# Saliva proteome of female Anopheles gambiae mosquitoes with Plasmodium berghei salivary gland infection

Female Anopheles gambiae were fed on mice infected with a GFP-expressing Plasmodium berghei ANKA line, the rodent malaria parasite, and kept for about three weeks so sporozoites could reach and invade the salivary glands; mosquitoes with glandular infection were selected by fluorescence. Saliva was then collected by forced salivation into buffer containing pilocarpine, a drug that stimulates secretion. Sporozoites reside in the secretory cavities of the glands and are delivered with saliva when the mosquito bites.

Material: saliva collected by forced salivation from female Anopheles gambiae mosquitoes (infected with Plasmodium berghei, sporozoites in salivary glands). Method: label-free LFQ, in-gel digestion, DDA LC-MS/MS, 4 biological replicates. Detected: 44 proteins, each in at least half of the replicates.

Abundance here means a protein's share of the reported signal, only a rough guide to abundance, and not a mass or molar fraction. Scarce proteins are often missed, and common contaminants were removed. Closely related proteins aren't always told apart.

  AGAP006421, antigen 5 related protein 1 [AGAP006421-PA]; 570000 ppm
  AgaP_AGAP011026, Apyrase [Q5TVM9]; 130000 ppm
  AGAP009917 [AGAP009917-PA]; 78000 ppm
  AGAP009918 [AGAP009918-PA]; 42000 ppm
  AGAP011971, Ser/Thr protein phosphatase/nucleotidase [AGAP011971-PA]; 36000 ppm
  D7L2, Long form salivary protein D7L2 [A0A1S4GYJ6]; 23000 ppm
  MAL1, Salivary alpha-glucosidase [Q7PYT9]; 22000 ppm
  AGAP000607, salivary gland protein 1-like 3 [AGAP000607-PA]; 14000 ppm
  AGAP029195, Heme peroxidase 12 [AGAP029195-PA]; 11000 ppm
  AGAP009974, Anopheline antiplatelet protein [AGAP009974-PA]; 8600 ppm
  SG1f, Saglin [F7IW82]; 8200 ppm
  AGAP000609, salivary gland protein 1-like 5 [AGAP000609-PA]; 8200 ppm
  D7L1, Long form salivary protein D7L1 [Q7PJ76]; 7300 ppm
  AGAP004977, prophenoloxidase 6 [AGAP004977-PA]; 4200 ppm
  AGAP009502, unspecified product [AGAP009502-PA]; 3400 ppm, found in 3 of 4
  AGAP001826, lipophorin [AGAP001826-PA]; 3400 ppm
  AGAP000612, salivary gland protein 1 [AGAP000612-PA]; 3300 ppm
  Act5C, Actin-5C [P84185]; 3300 ppm
  D7r2, Short form salivary protein D7R2 [Q9UB31]; 3100 ppm
  D7r4, Short form salivary protein D7R4 [Q7PNF2]; 2800 ppm
  AGAP000611, salivary gland protein 1-like 4 [AGAP000611-PA]; 2500 ppm
  AGAP005822, unspecified product [AGAP005822-PA]; 2400 ppm
  AGAP006258, prophenoloxidase 2 [AGAP006258-PA]; 2300 ppm
  AgaP_AGAP001374, Salivary protein TRIO [Q7PUJ5]; 2100 ppm
  AGAP000548, salivary gland protein 1-like 2 [AGAP000548-PA]; 1400 ppm
  AGAP003139, serine protease inhibitor (serpin) 9 [AGAP003139-PA]; 900 ppm, found in 2 of 4
  AGAP000376, Transferrin [AGAP000376-PA]; 830 ppm
  AGAP011369, gelsolin [AGAP011369-PA]; 780 ppm, found in 2 of 4
  AGAP008284, D7 short form salivary protein [AGAP008284-PA]; 610 ppm, found in 3 of 4
  CLIPB4, CLIP domain-containing serine protease B4 [Q7PEV7]; 470 ppm, found in 2 of 4
  AgaP_AGAP000150, Salivary protein gSG6 [Q7PRX9]; 370 ppm, found in 2 of 4
  AGAP007737, unspecified product [AGAP007737-PA]; 220 ppm, found in 2 of 4
  AGAP004596, pyruvate kinase [AGAP004596-PA]; 200 ppm, found in 2 of 4
  AGAP006220, aldehyde oxidase [AGAP006220-PA]; 190 ppm, found in 2 of 4
  AGAP010658, unspecified product [AGAP010658-PA]; 140 ppm, found in 3 of 4
  AGAP009751, angiotensin-converting enzyme 2 [AGAP009751-PA]; 120 ppm, found in 2 of 4
  AGAP003095, yellow protein [AGAP003095-PA]; 96 ppm, found in 2 of 4
  AGAP009623, glyceraldehyde 3-phosphate dehydrogenase [AGAP009623-PA]; 69 ppm, found in 2 of 4
  AGAP011789, CLIP-domain serine protease [AGAP011789-PA]; 58 ppm, found in 2 of 4
  AGAP029820, unspecified product [AGAP029820-PB]; 32 ppm, found in 2 of 4
  AGAP007406, Elongation factor 1-alpha [AGAP007406-PA]; 21 ppm, found in 2 of 4
  AGAP007939, starch phosphorylase [AGAP007939-PA]; 21 ppm, found in 2 of 4
  AGAP004192, heat shock 70kDa protein 5 [AGAP004192-PA]; 6.6 ppm, found in 2 of 4
  AGAP002076, heat shock 70kDa protein 1/8 [AGAP002076-PA]; 3.3 ppm, found in 2 of 4

Antigen 5 related protein 1 and apyrase dominate, with AAPP, saglin, gSG6 and the D7 family also present, the classic anopheline saliva repertoire. Hemolymph proteins such as lipophorin, prophenoloxidase 6 and transferrin are detected only at low levels. Values are each protein's percentage share of total iBAQ in the pooled saliva, not absolute amounts.